Title: RFC4 Replication factor C subunit 4 in Homo sapiens (entries 1 to 292 of 876)

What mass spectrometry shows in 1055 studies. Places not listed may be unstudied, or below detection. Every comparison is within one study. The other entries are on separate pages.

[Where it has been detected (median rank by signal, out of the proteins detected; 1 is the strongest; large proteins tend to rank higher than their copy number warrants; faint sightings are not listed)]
• NCI-H660 cells  no. 490 of 9500 (1 study)
• SCaBER cells  no. 450 of 5400 (1 study)
• brain organoids (Homo sapiens with Oropouche virus)  no. 450 of 5200 (1 study)
• Mast97 cells  no. 610 of 8700 (1 study)
• MAST109 cells  no. 620 of 8700 (1 study)
• osteosarcoma cells  no. 600 of 7100 (1 study)
• giant cell tumor of bone cells  no. 600 of 7000 (1 study)
• Flp-In T-REx 293 cells  no. 660 of 8300 (1 study)
• COR-L24 cells  no. 680 of 8500 (1 study)
• cervical squamous cell carcinoma cells  no. 590 of 6300 (1 study)
• MDA-MB-231-LM2 cells  no. 550 of 5600 (1 study)
• LNCaP AI cells  no. 620 of 6700 (1 study)
• RC-K8 cells  no. 730 of 7800 (1 study)
• KCNR cells  no. 780 of 8700 (1 study)
• stem cell-derived cerebral organoids  no. 620 of 5600 (1 study)
• SEM cells  no. 760 of 8100 (1 study)
• ventricular zone  no. 430 of 2600 (1 study)
• MOLT-4 cells  no. 640 of 5600 (2 studies, 620 to 670)
• gingival epithelial cells  no. 300 of 1100 (1 study)
• lymphoma cell lines  no. 860 of 9100 (1 study)
• D283 Med cells  no. 880 of 9600 (1 study)
• neural progenitor cells  no. 780 of 7300 (3 studies, 690 to 1200)
• 293T cells (Homo sapiens with Severe acute respiratory syndrome coronavirus 2)  no. 800 of 7600 (1 study)
• KYSE-270 cells  no. 840 of 8300 (1 study)
• Merkel cell carcinoma xenograft tumor (Homo sapiens with Mus musculus)  no. 960 of 11000 (1 study)
• PNT1A cells  no. 700 of 5300 (1 study)
• telencephalic organoids  no. 760 of 5900 (1 study)
• NALM-6 cells  no. 900 of 8100 (1 study)
• DU145 cells  no. 800 of 6200 (2 studies, 600 to 990)
• QBI-293 cells  no. 840 of 7000 (1 study)
• 1321N1 cells  no. 1100 of 11000 (1 study)
• Panc 10.05 cells  no. 810 of 5500 (1 study)
• CD4+ T cells  no. 970 of 7700 (3 studies, 900 to 1200)
• Jurkat cells  no. 840 of 5600 (19 studies, middle half 600 to 1000)
• OV81.2 cells  no. 950 of 7200 (1 study)
• K029A cells  no. 930 of 6600 (1 study)
• T-ALL cells  no. 790 of 4800 (2 studies, 720 to 870)
• HMC3 cells  no. 1000 of 8100 (2 studies, 980 to 1100)
• hESC-derived organoids  no. 980 of 7200 (1 study)
• VL-17A cells  no. 920 of 6100 (1 study)
• OMM2.3 cells  no. 680 of 3300 (1 study)
• SQ20B cells  no. 670 of 3200 (1 study)
• CD4+ CAR-T cells  no. 860 of 5100 (1 study)
• embryoid bodies  no. 1000 of 7200 (1 study)
• mobilized peripheral blood CD34+ cells  no. 1100 of 8300 (1 study)
• PSN1 cells  no. 1200 of 8900 (1 study)
• induced pluripotent stem cells  no. 1000 of 7000 (20 studies, middle half 910 to 1300)
• neural stem cells  no. 1100 of 8400 (2 studies, 600 to 1700)
• U1 cells (Homo sapiens with Human immunodeficiency virus 1)  no. 1000 of 6400 (1 study)
• SNU-C5 cells (Homo sapiens with Escherichia coli)  no. 1200 of 9100 (1 study)
• A2780 cells  no. 1000 of 6100 (4 studies, 920 to 1300)
• SCC61 cells  no. 740 of 3300 (1 study)
• prostate cancer cells  no. 1100 of 7100 (3 studies, 810 to 1300)
• LNCaP-abl cells  no. 560 of 1900 (1 study)
• mammary xenograft tumor (Homo sapiens with Mus musculus)  no. 1200 of 8100 (1 study)
• glioma stem cells  no. 1100 of 7000 (3 studies, 780 to 2800)
• trophectoderm-like cells  no. 1200 of 8600 (1 study)
• OECM-1 cells  no. 1100 of 6700 (1 study)
• CD8+ CAR-T cells  no. 1000 of 6400 (1 study)
• A549 cells (Homo sapiens with Simian adenovirus Y25 with Severe acute respiratory syndrome coronavirus 2)  no. 1100 of 6400 (1 study)
• SK-MEL-2 cells  no. 1100 of 6600 (1 study)
• SK-N-BE(2) cells  no. 1100 of 6600 (2 studies, 960 to 1200)
• CHME3 cells  no. 820 of 3800 (1 study)
• HCT-15 cells  no. 1000 of 5900 (2 studies, 930 to 1100)
• 22Rv1 cells  no. 960 of 5100 (9 studies, middle half 720 to 1000)
• Ramos cells  no. 910 of 4500 (5 studies, 620 to 2000)
• prostate tumor orthograft (Homo sapiens with Mus musculus)  no. 740 of 3000 (1 study)
• embryonic stem cells  no. 1100 of 7100 (6 studies, 450 to 1600)
• MOLM-13 cells  no. 1000 of 5800 (3 studies, 1000 to 1700)
• HEL cells  no. 1000 of 5500 (1 study)
• SNU-C5 cells  no. 1200 of 8000 (1 study)
• Flp-In 293 cells  no. 1200 of 7700 (1 study)
• SW480 cells  no. 1100 of 6700 (8 studies, middle half 960 to 1200)
• LS180 cells  no. 1400 of 11000 (1 study)
• K562 cells  no. 1100 of 5900 (24 studies, middle half 880 to 1200)
• pancreatic cancer cells  no. 1100 of 6300 (3 studies, 660 to 1500)
• PEO1 cells  no. 1100 of 6300 (1 study)
• TIG-3 cells  no. 1100 of 6700 (1 study)
• NT2 cells  no. 1100 of 6100 (2 studies, 910 to 1300)
• OCI cells  no. 760 of 2900 (1 study)
• HCT116 cells  no. 1000 of 5100 (34 studies, middle half 810 to 1100)
• SW1463 cells  no. 1300 of 8600 (1 study)
• Caco-2 cells  no. 1000 of 5200 (5 studies, 650 to 2400)
• iPSC-derived cardiac cells  no. 1200 of 6800 (1 study)
• LP-1 cells  no. 1300 of 8100 (1 study)
• JJN-3 cells  no. 1300 of 8400 (1 study)
• Huh7 cells (Homo sapiens with SARS coronavirus)  no. 1200 of 6500 (1 study)
• HCCLM3 cells  no. 1100 of 5800 (1 study)
• BT-474 cells  no. 1100 of 5800 (4 studies, 950 to 1500)
• H9 embryonic stem cells  no. 990 of 4600 (1 study)
• Hep3B2.1-7 cells  no. 1200 of 6600 (1 study)
• OVCAR-3 cells  no. 1400 of 8700 (2 studies, 1200 to 1500)
• NT2-D1 cells  no. 1000 of 4800 (1 study)
• U2OS cells  no. 1000 of 4800 (20 studies, middle half 840 to 1200)
• AC16 cells  no. 1200 of 6500 (2 studies, 930 to 1400)
• EA.hy926 cells  no. 1300 of 7900 (2 studies, 1200 to 1400)
• AMO-1 cells  no. 930 of 3900 (2 studies, 390 to 1500)
• KBM-7 cells  no. 1300 of 7500 (1 study)
• HK-2 cells  no. 1000 of 4600 (2 studies, 430 to 1600)
• HEK293T cells (Homo sapiens with Severe acute respiratory syndrome coronavirus 2)  no. 1100 of 5200 (1 study)
• T24 cells  no. 990 of 4400 (4 studies, 900 to 1100)
• Huh7 cells (Homo sapiens with Severe acute respiratory syndrome coronavirus 2)  no. 1200 of 5900 (2 studies, 920 to 1400)
• SKOV3-IP1 cells  no. 1200 of 6300 (1 study)
• NCI-H1568 cells  no. 1300 of 7200 (1 study)
• iPS cells  no. 870 of 3400 (5 studies, 800 to 1600)
• HAP1 cells  no. 1300 of 7000 (12 studies, middle half 1000 to 1500)
• Huh7 cells (Homo sapiens with MERS coronavirus)  no. 1300 of 6900 (1 study)
• glioblastoma cells  no. 1200 of 6400 (5 studies, 750 to 4200)
• Huh7 cells  no. 1300 of 7000 (12 studies, middle half 1200 to 1500)
• HEK293 Flp-In cells  no. 1400 of 8400 (1 study)
• HLE-B3 cells  no. 1000 of 4600 (1 study)
• AC16 cells (Homo sapiens with Severe acute respiratory syndrome coronavirus 2)  no. 1000 of 4400 (1 study)
• ES-2 cells  no. 1100 of 4800 (1 study)
• SeAx cells  no. 900 of 3500 (1 study)
• HK-2 cells (Homo sapiens with Severe acute respiratory syndrome coronavirus 2)  no. 1000 of 4300 (1 study)
• Burkitt lymphoma tumor  no. 1100 of 4900 (1 study)
• RPMI-8226 cells  no. 1100 of 4900 (3 studies, 720 to 1200)
• renal proximal tubular epithelial cells (Homo sapiens with BK polyomavirus)  no. 1300 of 7500 (1 study)
• T cells  no. 970 of 3900 (6 studies, 500 to 1700)
• CD34+ hematopoietic stem/progenitor cells  no. 1300 of 7000 (1 study)
• NLF cells  no. 940 of 3600 (1 study)
• SH-SY5Y cells  no. 1300 of 7300 (14 studies, middle half 840 to 1600)
• A673 cells  no. 1200 of 5900 (2 studies, 860 to 1600)
• ERα-CALUX cells  no. 1100 of 4700 (1 study)
• LM2 cells  no. 1400 of 7400 (1 study)
• A1847 cells  no. 1000 of 4400 (1 study)
• cultured cancer cells  no. 1500 of 8300 (1 study)
• T2 cells  no. 1100 of 4700 (1 study)
• IGROV1 cells  no. 1100 of 5200 (1 study)
• LNCaP cells  no. 1200 of 6000 (7 studies, 750 to 1900)
• THP-1 cells (Homo sapiens with Semliki Forest virus)  no. 1100 of 4900 (1 study)
• leukemic stem/progenitor cells  no. 1400 of 7800 (1 study)
• SK-N-BE(2) cells (Homo sapiens with Human alphaherpesvirus 3)  no. 1200 of 5600 (1 study)
• HPB-ALL cells  no. 910 of 3200 (1 study)
• cultured breast cell line  no. 1300 of 6900 (1 study)
• cancer cell lines  no. 1300 of 6900 (2 studies, 1300 to 1400)
• HEK293T cells  no. 1200 of 5300 (45 studies, middle half 980 to 1400)
• HL-60 cells  no. 1100 of 4600 (6 studies, 770 to 1800)
• 1BR3-hTERT cells  no. 1400 of 7400 (1 study)
• ALL-SIL cells  no. 940 of 3300 (1 study)
• JeKo-1 cells  no. 1200 of 5500 (1 study)
• PLB-985 cells  no. 1300 of 5900 (1 study)
• H441 cells  no. 1400 of 7600 (3 studies, 1100 to 1900)
• MelJuSo cells  no. 1200 of 5000 (2 studies, 840 to 1500)
• IMR-90 cells  no. 1400 of 7500 (1 study)
• PEER cells  no. 960 of 3400 (1 study)
• SW620 cells  no. 1200 of 5000 (6 studies, 1100 to 1500)
• MM.1S cells  no. 1200 of 5600 (8 studies, middle half 1100 to 1400)
• 293T cells  no. 1200 of 5400 (2 studies, 790 to 1600)
• T47D cells  no. 1100 of 4300 (8 studies, middle half 750 to 1300)
• OPM-2 cells  no. 1500 of 8100 (1 study)
• CaOV3 cells  no. 1200 of 5000 (1 study)
• KMS-34 cells  no. 1100 of 4700 (1 study)
• hematopoietic stem cells  no. 980 of 3500 (1 study)
• UM-UC-3 cells  no. 1200 of 5200 (1 study)
• JSQ-3 cells  no. 960 of 3300 (1 study)
• neuroblastoma cells  no. 870 of 2700 (2 studies, 710 to 1000)
• HEK293 cells  no. 1300 of 5900 (49 studies, middle half 1100 to 1600)
• SUP-T1 cells  no. 870 of 2700 (2 studies, 860 to 880)
• OE33 cells  no. 1100 of 4600 (2 studies, 1000 to 1200)
• NCI-H23 cells  no. 1200 of 5400 (2 studies, 1200 to 1300)
• H1299 cells  no. 1400 of 7300 (3 studies, 960 to 3800)
• HCC1937 cells  no. 1100 of 4100 (1 study)
• SK-MEL-28 cells  no. 1400 of 7000 (2 studies, 1200 to 1600)
• SF188 cells  no. 890 of 2800 (1 study)
• urothelial cells (Homo sapiens with BK polyomavirus)  no. 1500 of 7500 (1 study)
• A431/CCKBR cells  no. 1000 of 3500 (1 study)
• renal proximal tubular epithelial cells  no. 1500 of 7500 (1 study)
• P12-ICHIKAWA cells  no. 990 of 3300 (1 study)
• MO3.13 cells  no. 770 of 2000 (2 studies, 230 to 1300)
• DAOY cells  no. 1300 of 5900 (2 studies, 940 to 1700)
• C-28/I2 cells  no. 1100 of 3800 (1 study)
• SU.86.86 cells  no. 1500 of 7900 (1 study)
• RKO cells  no. 1200 of 5200 (9 studies, middle half 1000 to 1500)
• MKL-1 cells (Homo sapiens with Merkel cell polyomavirus)  no. 1100 of 3900 (1 study)
• MEL202 R625G-DEG cells  no. 1500 of 7900 (1 study)
• LOUCY cells  no. 1000 of 3600 (1 study)
• pericytes (Homo sapiens with Human immunodeficiency virus 1 with Severe acute respiratory syndrome coronavirus 2)  no. 1400 of 6500 (1 study)
• RS4;11 cells  no. 1300 of 5800 (1 study)
• pericytes (Homo sapiens with Severe acute respiratory syndrome coronavirus 2)  no. 1400 of 6500 (1 study)
• CCRF-CEM cells  no. 1000 of 3600 (1 study)
• neural stem cell spheroids  no. 890 of 2600 (1 study)
• urothelial cells  no. 1500 of 7500 (1 study)
• Hs 578T cells  no. 1300 of 5600 (2 studies, 1000 to 1600)
• BT-549 cells  no. 1300 of 5900 (4 studies, 1100 to 1800)
• MFM223 and MDA-MB-231 cells  no. 1500 of 6900 (1 study)
• SaOS-2 cells  no. 1500 of 7000 (1 study)
• KG-1 cells  no. 1400 of 6000 (1 study)
• BEAS-2B cells  no. 1300 of 5100 (2 studies, 1200 to 1300)
• iPSC-derived cardiomyocyte differentiation culture  no. 1200 of 4400 (1 study)
• RERF-LC-KJ cells  no. 1000 of 3300 (1 study)
• WaGa cells (Homo sapiens with Merkel cell polyomavirus)  no. 1100 of 4200 (1 study)
• PeTa cells  no. 1100 of 3700 (1 study)
• PL-21 cells  no. 1300 of 5700 (1 study)
• RD cells  no. 1500 of 7700 (2 studies, 1400 to 1700)
• pluripotent stem cells  no. 1300 of 5600 (1 study)
• iPSC-derived podocytes  no. 1000 of 3400 (1 study)
• HD-MB03 cells  no. 1200 of 4300 (2 studies, 1100 to 1300)
• T-REx-293 cells  no. 1500 of 7100 (2 studies)
• KARPAS-45 cells  no. 1000 of 3400 (1 study)
• SNU-387 cells  no. 1400 of 6300 (2 studies, 1400 to 1500)
• EGI-1 cells  no. 1400 of 5800 (1 study)
• MV4-11 cells  no. 1400 of 6300 (6 studies, 1100 to 2100)
• MDA-MB-468 cells  no. 1400 of 6200 (4 studies, 1100 to 2200)
• JHOC-5 cells  no. 1500 of 6900 (2 studies)
• LS1034 cells  no. 1600 of 7900 (1 study)
• Ewing sarcoma xenograft tumors (Homo sapiens with Mus musculus)  no. 1300 of 5600 (1 study)
• luminal progenitor cells  no. 1400 of 5800 (1 study)
• Expi293F cells  no. 1000 of 3400 (1 study)
• A375R cells  no. 1400 of 5600 (1 study)
• GAMG cells  no. 1500 of 7000 (2 studies, 1300 to 1700)
• skin tumor  no. 1500 of 6500 (1 study)
• A431 cells  no. 1400 of 6200 (4 studies, 780 to 2000)
• HMy2.C1R cells  no. 1600 of 7700 (1 study)
• A375 cells  no. 1400 of 6000 (13 studies, middle half 1200 to 1600)
• Panc-1 cells  no. 1500 of 6600 (5 studies, 1200 to 2100)
• HT-1080 cells  no. 1300 of 5000 (5 studies, 1000 to 1500)
• MOLT-16 cells  no. 1100 of 3400 (1 study)
• HSC-6 cells  no. 1000 of 3200 (1 study)
• iPSC-derived neurons  no. 1500 of 6800 (6 studies, 1100 to 3400)
• gastric cancer cell lines  no. 1600 of 7500 (1 study)
• RD cells (Homo sapiens with Enterovirus A71)  no. 940 of 2600 (1 study)
• MD55A3 cells  no. 1600 of 7700 (1 study)
• UMRC-2 cells  no. 910 of 2400 (1 study)
• SNU-423 cells  no. 1500 of 6600 (1 study)
• acute myeloid leukemia cells  no. 1200 of 4300 (1 study)
• KM12SM cells  no. 1500 of 6700 (1 study)
• H460 cells  no. 1300 of 4800 (2 studies)
• GP2d cells  no. 1500 of 6200 (1 study)
• fibroblasts (Homo sapiens with human cytomegalovirus)  no. 1500 of 6600 (1 study)
• KG-1a cells  no. 1500 of 6000 (1 study)
• OCI-Ly1 cells  no. 1700 of 7900 (1 study)
• SK-MEL-239 cells  no. 1300 of 4700 (1 study)
• Huh1 cells  no. 1500 of 5900 (2 studies, 1000 to 1900)
• EOL-1 cells  no. 1500 of 5900 (1 study)
• BeWo b30 cells  no. 1200 of 4000 (1 study)
• PC-3 cells  no. 1500 of 5800 (10 studies, middle half 1200 to 1800)
• Ishikawa cells  no. 1400 of 5400 (2 studies, 1200 to 1600)
• SUM159PT cells  no. 1400 of 5600 (5 studies, 730 to 2000)
• ML-2 cells  no. 1500 of 5800 (1 study)
• U-87 MG cells  no. 1700 of 7900 (2 studies, 1200 to 2200)
• hCMEC/D3 cells  no. 1400 of 5500 (2 studies, 1300 to 1600)
• MDA-MB-231 cells  no. 1300 of 4600 (36 studies, middle half 1100 to 1600)
• LX-2 cells  no. 1700 of 7300 (2 studies, 1400 to 2000)
• NB4 cells  no. 1400 of 4900 (2 studies, 1100 to 1600)
• NCI-H929 cells  no. 1800 of 8500 (1 study)
• H4 neuroglioma cells  no. 1100 of 3500 (1 study)
• iPSC-derived cardiomyocytes  no. 1500 of 6200 (5 studies, 1000 to 3100)
• medulloblastoma tumor  no. 1800 of 8300 (1 study)
• Calu-3 cells (Homo sapiens with Severe acute respiratory syndrome coronavirus 2)  no. 1700 of 7400 (4 studies, 1300 to 2400)
• double-positive cells  no. 1500 of 5800 (1 study)
• NBL-S cells  no. 1200 of 3900 (1 study)
• Mono-Mac-6 cells  no. 1500 of 6000 (1 study)
• medulloblastoma  no. 1700 of 7700 (2 studies)
• A549 cells (Homo sapiens with Influenza A virus)  no. 1700 of 7100 (4 studies, 1400 to 2800)
• A549 cells  no. 1600 of 6300 (27 studies, middle half 1300 to 2200)
• pancreatic stellate cells  no. 1300 of 4200 (1 study)
• HEK293A cells  no. 1300 of 4400 (1 study)
• HT-29 cells  no. 1700 of 7500 (5 studies, 1100 to 2100)
• OVCAR-8 cells  no. 1600 of 6000 (3 studies, 1400 to 1900)
• U251 cells  no. 1500 of 5400 (3 studies, 1200 to 1500)
• fibroblasts (Homo sapiens with Murine respirovirus)  no. 1700 of 7300 (1 study)
• tumor pericytes  no. 1500 of 5600 (1 study)
• NIH:OVCAR-3 cells  no. 1400 of 4900 (1 study)
• HEL92.1.7 cells  no. 1500 of 5800 (1 study)
• U937 cells  no. 1500 of 5400 (6 studies, 660 to 2200)
• C1R cells  no. 950 of 2200 (1 study)
• WPMY-1 cells  no. 1100 of 3100 (1 study)
• OCI-AML2 cells  no. 1500 of 5200 (2 studies, 1400 to 1500)
• osteoblasts  no. 1700 of 7100 (1 study)
• THP-1 cells  no. 1400 of 5000 (16 studies, middle half 1100 to 1700)
• Calu-3 cells  no. 1700 of 7400 (2 studies, 1200 to 2300)
• Caco-2 cells (Homo sapiens with Severe acute respiratory syndrome coronavirus 2)  no. 1400 of 5100 (4 studies, 940 to 2000)
• SD-1 cells  no. 1500 of 5700 (1 study)
• CD8+ T cells  no. 1100 of 2900 (1 study)
• SIG-M5 cells  no. 1500 of 5800 (1 study)
• KM12C cells  no. 1700 of 6800 (1 study)
• HSMM-C3 cells  no. 1300 of 4100 (1 study)
• iPSC-derived midbrain progenitor cells  no. 1700 of 6700 (1 study)
• SCC-25 cells  no. 1200 of 3300 (1 study)
• AML cells  no. 1600 of 5800 (4 studies, 980 to 2500)
• UT-7 cells  no. 1600 of 5900 (1 study)
• urothelial tumoroids  no. 1300 of 3800 (1 study)
• SKM-1 cells  no. 1600 of 6000 (1 study)
• epithelial cells  no. 1100 of 2900 (1 study)
• DLD-1 cells  no. 1300 of 3800 (9 studies, middle half 1100 to 1500)
• HSB-2 cells  no. 1200 of 3300 (1 study)
• low-grade serous ovarian carcinoma cell lines  no. 1600 of 5500 (1 study)
• MM6 cells  no. 1600 of 5900 (1 study)
• HepAD38 cells  no. 1400 of 4400 (1 study)
• ABC-1 cells  no. 1200 of 3300 (1 study)
• teratoma  no. 1200 of 3400 (1 study)